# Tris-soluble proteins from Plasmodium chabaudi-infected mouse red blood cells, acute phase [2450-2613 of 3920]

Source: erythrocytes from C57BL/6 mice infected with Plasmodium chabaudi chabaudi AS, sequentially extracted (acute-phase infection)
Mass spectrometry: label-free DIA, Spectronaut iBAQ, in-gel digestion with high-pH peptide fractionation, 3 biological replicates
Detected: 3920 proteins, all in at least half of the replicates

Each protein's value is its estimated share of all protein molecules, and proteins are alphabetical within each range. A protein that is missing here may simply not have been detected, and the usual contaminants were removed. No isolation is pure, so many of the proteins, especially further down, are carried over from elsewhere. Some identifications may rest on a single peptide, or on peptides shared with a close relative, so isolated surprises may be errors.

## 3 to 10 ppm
Abcc1 Multidrug resistance-associated protein 1 from Mus musculus; annotated in: cell membrane and basolateral cell membrane
Acsl4 Long-chain-fatty-acid--CoA ligase 4 from Mus musculus; annotated in: mitochondrion and peroxisome
Afg1l AFG1-like ATPase from Mus musculus; annotated in: mitochondrion
Angel2 Protein angel homolog 2 from Mus musculus
Apool MICOS complex subunit Mic27 from Mus musculus; annotated in: mitochondrion
Arhgap45 Rho GTPase-activating protein 45 from Mus musculus; annotated in: cytoplasm and cell projection
Atg3 Ubiquitin-like-conjugating enzyme ATG3 from Mus musculus; annotated in: cytoplasm
Bdh1 D-beta-hydroxybutyrate dehydrogenase, mitochondrial from Mus musculus; annotated in: mitochondrion
Bmp2k BMP-2-inducible protein kinase from Mus musculus; annotated in: nucleus
Ccdc127 Coiled-coil domain-containing protein 127 from Mus musculus
Ccny Cyclin-Y from Mus musculus; annotated in: cell membrane
Ccs Copper chaperone for superoxide dismutase from Mus musculus; annotated in: cytoplasm
Cers2 Ceramide synthase 2 from Mus musculus; annotated in: endoplasmic reticulum
Copg2 Coatomer subunit gamma-2 from Mus musculus; annotated in: cytoplasm and cytosol
Cops3 COP9 signalosome complex subunit 3 from Mus musculus; annotated in: cytoplasm and nucleus
Cops7a COP9 signalosome complex subunit 7a from Mus musculus; annotated in: cytoplasm and nucleus
Cse1l Exportin-2 from Mus musculus; annotated in: cytoplasm and nucleus
Csnk2a2 Casein kinase II subunit alpha' from Mus musculus; annotated in: nucleus and cytoplasm
Cul3 Cullin-3 from Mus musculus; annotated in: nucleus and Golgi
Cybc1 Cytochrome b-245 chaperone 1 from Mus musculus; annotated in: endoplasmic reticulum
Dctn4 Dynactin subunit 4 from Mus musculus; annotated in: cytoplasm and cytoskeleton
Dnajc11 DnaJ homolog subfamily C member 11 from Mus musculus; annotated in: mitochondrion
Dtd1 D-aminoacyl-tRNA deacylase 1 from Mus musculus; annotated in: nucleus and cytoplasm
Ebp 3-beta-hydroxysteroid-Delta(8),Delta(7)-isomerase from Mus musculus; annotated in: endoplasmic reticulum and nucleus
Eif5b Eukaryotic translation initiation factor 5B from Mus musculus; annotated in: cytoplasm
Evi2b Protein EVI2B from Mus musculus; annotated in: membrane
F2rl3 Proteinase-activated receptor 4 from Mus musculus; annotated in: cell membrane
Fat4 Protocadherin Fat 4 from Mus musculus; annotated in: membrane
Fkbp2 Peptidyl-prolyl cis-trans isomerase FKBP2 from Mus musculus; annotated in: endoplasmic reticulum
Fkbp4 Peptidyl-prolyl cis-trans isomerase FKBP4 from Mus musculus; annotated in: cytoplasm and cytosol
Fyb1 FYN-binding protein 1 from Mus musculus; annotated in: cytoplasm and nucleus
Fyco1 FYVE and coiled-coil domain-containing protein 1 from Mus musculus; annotated in: cytoplasmic vesicle and autophagosome
Gcnt1 Beta-1,3-galactosyl-O-glycosyl-glycoprotein beta-1,6-N-acetylglucosaminyltransferase from Mus musculus; annotated in: Golgi
Gsdma Gasdermin-A from Mus musculus; annotated in: cytoplasm and perinuclear region
Gyg1 Glycogenin-1 from Mus musculus; annotated in: cytoplasm and nucleus
Herc6 E3 ISG15--protein ligase Herc6 from Mus musculus; annotated in: cytoplasm and cytosol
Hgs Hepatocyte growth factor-regulated tyrosine kinase substrate from Mus musculus; annotated in: cytoplasm and early endosome membrane
Hps4 BLOC-3 complex member HPS4 from Mus musculus
Hpse Heparanase from Mus musculus; annotated in: lysosome and secreted
Hsdl1 Inactive hydroxysteroid dehydrogenase-like protein 1 from Mus musculus; annotated in: mitochondrion
Iqgap1 Ras GTPase-activating-like protein IQGAP1 from Mus musculus; annotated in: cell membrane and nucleus
Itga5 Integrin alpha-5 from Mus musculus; annotated in: cell membrane and cell junction
Jak2 Tyrosine-protein kinase JAK2 from Mus musculus; annotated in: endomembrane system and cytoplasm
Kif5b Kinesin-1 heavy chain from Mus musculus; annotated in: cytoplasm and cytoskeleton
Kpna4 Importin subunit alpha-3 from Mus musculus; annotated in: cytoplasm and nucleus
Lamtor1 Ragulator complex protein LAMTOR1 from Mus musculus; annotated in: lysosome and late endosome membrane
Letm1 Mitochondrial proton/calcium exchanger protein from Mus musculus; annotated in: mitochondrion
Lmna Prelamin-A/C from Mus musculus; annotated in: nucleus and nucleoplasm
Lsm14a Protein LSM14 homolog A from Mus musculus; annotated in: cytoplasm and p-body
Map2k2 Dual specificity mitogen-activated protein kinase kinase 2 from Mus musculus; annotated in: cytoplasm and membrane
Mapk1/Mapk3 Mitogen-activated protein kinase 1 from Mus musculus; annotated in: cytoplasm and cytoskeleton
Mogs Mannosyl-oligosaccharide glucosidase from Mus musculus; annotated in: endoplasmic reticulum
Mpp7 MAGUK p55 subfamily member 7 from Mus musculus; annotated in: membrane and lateral cell membrane
Mrps35 Small ribosomal subunit protein mS35 from Mus musculus; annotated in: mitochondrion
Ndrg1 Protein NDRG1 from Mus musculus; annotated in: cytoplasm and cytosol
Nt5c2 Cytosolic purine 5'-nucleotidase from Mus musculus; annotated in: cytoplasm and cytosol
Ociad1 OCIA domain-containing protein 1 from Mus musculus; annotated in: endosome
P2ry12 P2Y purinoceptor 12 from Mus musculus; annotated in: cell membrane
PC000036.04.0 U1 small nuclear ribonucleoprotein C from Plasmodium chabaudi; annotated in: nucleus
PCHAS_0102900 trophozoite exported protein 1, putative from Plasmodium chabaudi
PCHAS_0105900 conserved Plasmodium protein, unknown function from Plasmodium chabaudi
PCHAS_0113000 cytosolic Fe-S cluster assembly factor NAR1, putative from Plasmodium chabaudi
PCHAS_0213000 Plasmodium exported protein, unknown function from Plasmodium chabaudi
PCHAS_0213400 fam-a protein from Plasmodium chabaudi
PCHAS_0400900 erythrocyte membrane antigen 1 from Plasmodium chabaudi
PCHAS_0402700 HAD superfamily protein, putative from Plasmodium chabaudi
PCHAS_0404900 protein dopey homolog, putative from Plasmodium chabaudi
PCHAS_0415900 Maf-like protein, putative from Plasmodium chabaudi
PCHAS_0417300 conserved Plasmodium protein, unknown function from Plasmodium chabaudi
PCHAS_0509500 ATP synthase mitochondrial F1 complex assembly factor 2, putative from Plasmodium chabaudi
PCHAS_0513300 WD repeat-containing protein, putative from Plasmodium chabaudi
PCHAS_0516600 conserved Plasmodium protein, unknown function from Plasmodium chabaudi
PCHAS_0517000 S-adenosylmethionine decarboxylase/ornithine decarboxylase, putative from Plasmodium chabaudi
PCHAS_0519600 conserved Plasmodium protein, unknown function from Plasmodium chabaudi
PCHAS_0524200 conserved Plasmodium protein, unknown function from Plasmodium chabaudi
PCHAS_0603000 mitochondrial phosphate carrier protein, putative from Plasmodium chabaudi
PCHAS_0606300 high mobility group protein B3, putative from Plasmodium chabaudi
PCHAS_0708100 conserved Plasmodium protein, unknown function from Plasmodium chabaudi
PCHAS_0715700 conserved Plasmodium protein, unknown function from Plasmodium chabaudi
PCHAS_0805000 conserved Plasmodium protein, unknown function from Plasmodium chabaudi
PCHAS_0808300 cdc2-related protein kinase 4, putative from Plasmodium chabaudi
PCHAS_0817900 methyltransferase, putative from Plasmodium chabaudi
PCHAS_0906500 essential nuclear protein 1, putative from Plasmodium chabaudi
PCHAS_0908200 acylphosphatase, putative from Plasmodium chabaudi
PCHAS_0918400 conserved Plasmodium protein, unknown function from Plasmodium chabaudi
PCHAS_1008100 replication protein A1, large subunit, putative from Plasmodium chabaudi
PCHAS_1010000 ataxin-2 like protein, putative from Plasmodium chabaudi
PCHAS_1013200 RNA methyltransferase, putative from Plasmodium chabaudi
PCHAS_1016000 diphthamide biosynthesis protein 2, putative from Plasmodium chabaudi
PCHAS_1021200 nucleolar GTP-binding protein 2, putative from Plasmodium chabaudi
PCHAS_1108100 single-stranded DNA-binding protein, putative from Plasmodium chabaudi
PCHAS_1122000 splicing factor-like protein 1, putative from Plasmodium chabaudi
PCHAS_1124500 conserved Plasmodium protein, unknown function from Plasmodium chabaudi
PCHAS_1128600 DNA polymerase epsilon catalytic subunit A, putative from Plasmodium chabaudi
PCHAS_1203300 E3 ubiquitin-protein ligase, putative from Plasmodium chabaudi
PCHAS_1217100 mRNA-capping enzyme subunit beta, putative from Plasmodium chabaudi
PCHAS_1225600 serine/threonine protein kinase, FIKK family from Plasmodium chabaudi
PCHAS_1236000 CDC73 domain-containing protein, putative from Plasmodium chabaudi
PCHAS_1306100 copper transporter, putative from Plasmodium chabaudi
PCHAS_1307800 AP-3 complex subunit mu, putative from Plasmodium chabaudi
PCHAS_1310000 Sec7 domain-containing protein ARFGEF, putative from Plasmodium chabaudi
PCHAS_1313600 nucleoporin NUP313, putative from Plasmodium chabaudi
PCHAS_1317400 E3 ubiquitin-protein ligase ZNF598, putative from Plasmodium chabaudi
PCHAS_1319000 rhoptry neck protein 2, putative from Plasmodium chabaudi
PCHAS_1340000 histone deacetylase, putative from Plasmodium chabaudi
PCHAS_1340900 GTPase-activating protein, putative from Plasmodium chabaudi
PCHAS_1360500 phosphoenolpyruvate carboxykinase, putative from Plasmodium chabaudi
PCHAS_1364000 conserved Plasmodium protein, unknown function from Plasmodium chabaudi
PCHAS_1369500 U3 small nucleolar RNA-associated protein 15, putative from Plasmodium chabaudi
PCHAS_1401900 fam-a protein from Plasmodium chabaudi
PCHAS_1403900 sodium/hydrogen exchanger, putative from Plasmodium chabaudi
PCHAS_1421400 conserved Plasmodium protein, unknown function from Plasmodium chabaudi
PCHAS_1430700 bromodomain protein 2, putative from Plasmodium chabaudi
PCHAS_1437700 ribosome biogenesis protein TSR3, putative from Plasmodium chabaudi
PCHAS_1442600 VAC14 domain-containing protein, putative from Plasmodium chabaudi
PCHAS_1459800 RNA polymerase II transcription factor B subunit 2, putative from Plasmodium chabaudi
PCHAS_1461000 conserved Plasmodium protein, unknown function from Plasmodium chabaudi
PCHAS_1466000 DNA repair protein rhp16, putative from Plasmodium chabaudi
Plekho2 Pleckstrin homology domain-containing family O member 2 from Mus musculus
Ppp1r12a Protein phosphatase 1 regulatory subunit 12A from Mus musculus; annotated in: cytoplasm and cytoskeleton
Ppp2r1b Serine/threonine-protein phosphatase 2A 65 kDa regulatory subunit A beta isoform from Mus musculus
Ppp6r3 Serine/threonine-protein phosphatase 6 regulatory subunit 3 from Mus musculus; annotated in: cytoplasm and nucleus
Prpsap2 Phosphoribosyl pyrophosphate synthase-associated protein 2 from Mus musculus
Ptcd2 Pentatricopeptide repeat-containing protein 2, mitochondrial from Mus musculus; annotated in: mitochondrion
Pusl1 tRNA pseudouridine synthase-like 1 from Mus musculus
Pycr1 Pyrroline-5-carboxylate reductase 1, mitochondrial from Mus musculus; annotated in: mitochondrion
Qrsl1 Glutamyl-tRNA(Gln) amidotransferase subunit A, mitochondrial from Mus musculus; annotated in: mitochondrion
Rnf114 E3 ubiquitin-protein ligase RNF114 from Mus musculus; annotated in: cytoplasm and nucleus
Scarb2 Lysosome membrane protein 2 from Mus musculus; annotated in: lysosome
Septin8 Septin-8 from Mus musculus; annotated in: cytoplasm and cytoskeleton
Sfxn3 Sideroflexin-3 from Mus musculus; annotated in: mitochondrion
Sgta Small glutamine-rich tetratricopeptide repeat-containing protein alpha from Mus musculus; annotated in: cytoplasm and nucleus
Sirt2 NAD-dependent protein deacetylase sirtuin-2 from Mus musculus; annotated in: nucleus and cytoplasm
Slc11a2 Natural resistance-associated macrophage protein 2 from Mus musculus; annotated in: Golgi and early endosome membrane
Slc25a25 Mitochondrial adenyl nucleotide antiporter SLC25A25 from Mus musculus; annotated in: mitochondrion
Slc44a1 Choline transporter-like protein 1 from Mus musculus; annotated in: cell membrane and mitochondrion
Srp68 Signal recognition particle subunit SRP68 from Mus musculus; annotated in: cytoplasm and nucleus
Stk16 Serine/threonine-protein kinase 16 from Mus musculus; annotated in: cytoplasm and perinuclear region
Stt3b Dolichyl-diphosphooligosaccharide--protein glycosyltransferase subunit STT3B from Mus musculus; annotated in: endoplasmic reticulum
Tap2 Antigen peptide transporter 2 from Mus musculus; annotated in: endoplasmic reticulum
Tapt1 Transmembrane anterior posterior transformation protein 1 from Mus musculus; annotated in: cytoplasm and cytoskeleton
Tmed2 Transmembrane emp24 domain-containing protein 2 from Mus musculus; annotated in: cytoplasmic vesicle membrane and cytoplasmic vesicle
Tmem11 Transmembrane protein 11, mitochondrial from Mus musculus; annotated in: mitochondrion
Tmlhe Trimethyllysine dioxygenase, mitochondrial from Mus musculus; annotated in: mitochondrion
Tmx4 Thioredoxin-related transmembrane protein 4 from Mus musculus; annotated in: nucleus and endoplasmic reticulum
Tnfrsf14 Tumor necrosis factor receptor superfamily member 14 from Mus musculus; annotated in: cell membrane
Tnfsf14 Tumor necrosis factor ligand superfamily member 14 from Mus musculus; annotated in: cell membrane and secreted
Tor1a Torsin-1A from Mus musculus; annotated in: endoplasmic reticulum and nucleus
Trappc3 Trafficking protein particle complex subunit 3 from Mus musculus; annotated in: Golgi and endoplasmic reticulum
Txndc12 Thioredoxin domain-containing protein 12 from Mus musculus; annotated in: endoplasmic reticulum
Uba5 Ubiquitin-like modifier-activating enzyme 5 from Mus musculus; annotated in: cytoplasm and nucleus
Ube2j1 Ubiquitin-conjugating enzyme E2 J1 from Mus musculus; annotated in: endoplasmic reticulum
Ube4a Ubiquitin conjugation factor E4 A from Mus musculus; annotated in: cytoplasm
Ubr4 E3 ubiquitin-protein ligase UBR4 from Mus musculus; annotated in: cytoplasm and cytoskeleton
Ubxn1 UBX domain-containing protein 1 from Mus musculus; annotated in: cytoplasm
Upf1 Regulator of nonsense transcripts 1 from Mus musculus; annotated in: cytoplasm and p-body
Uqcc1 Ubiquinol-cytochrome c reductase complex assembly factor 1 from Mus musculus; annotated in: mitochondrion and cytoplasmic vesicle
Vwa5a von Willebrand factor A domain-containing protein 5A from Mus musculus
Wars2 Tryptophan--tRNA ligase, mitochondrial from Mus musculus; annotated in: mitochondrion
Was Actin nucleation-promoting factor WAS from Mus musculus; annotated in: cytoplasm and cytoskeleton
Wipi2 WD repeat domain phosphoinositide-interacting protein 2 from Mus musculus; annotated in: preautophagosomal structure membrane
Xpo5 Exportin-5 from Mus musculus; annotated in: nucleus and cytoplasm
Yif1b Protein YIF1B from Mus musculus; annotated in: endoplasmic reticulum and Golgi
Zdhhc5 Palmitoyltransferase ZDHHC5 from Mus musculus; annotated in: cell membrane